# Polar metabolites (positive-ion HILIC panel) in bottom-ice particulate matter from Arctic sea ice

Ice cores were taken from landfast sea ice in the Chukchi Sea. The bottom 5 cm, where ice algae concentrate, were melted into artificial seawater and filtered. The particulate material was extracted for a targeted panel of amino acids, nucleosides, osmolytes and related polar compounds. The community is dominated by diatoms but also contains bacteria and other microorganisms.

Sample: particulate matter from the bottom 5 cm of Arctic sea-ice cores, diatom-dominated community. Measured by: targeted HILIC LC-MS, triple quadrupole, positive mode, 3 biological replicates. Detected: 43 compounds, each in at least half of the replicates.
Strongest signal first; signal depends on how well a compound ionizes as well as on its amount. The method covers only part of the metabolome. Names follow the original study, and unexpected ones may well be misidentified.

* Creatine
* Hydroxyectoine
* Picolinic acid
* Histidine
* Carnitine
* Trigonelline
* trans-4-Hydroxyproline
* Dimethylglycine
* Nicotinic acid or Nicotinamide
* Leucine
* Lysine
* Threonine
* Methionine
* Alanine
* Homoserine
* Isoleucine
* Tyrosine
* Methionine sulfoxide
* S-Adenosylmethionine
* Valine
* Guanine
* Citrulline
* Aspartic acid
* Sarcosine
* Glucosylglycerol
* S-Adenosylhomocysteine
* Guanosine
* N-Acetyllysine
* Asparagine
* Serine
* Ornithine
* Glutathione disulfide
* N-Methyltaurine
* Aminobutyric acid
* Cystathionine
* Argininosuccinic acid
* Glutathione
* Cystine
* Cysteinylglycine disulfide
* Chitobiose
* Hypotaurine
* Adenosine
* Cytidine

Several of the leading compounds are osmolytes or methylated nitrogen compounds, including hydroxyectoine, carnitine, trigonelline and dimethylglycine. Hydroxyectoine is typically made by bacteria, which points to a non-diatom contribution to the particulate pool. Peak areas also depend on how well each compound ionizes, so they rank compounds only roughly.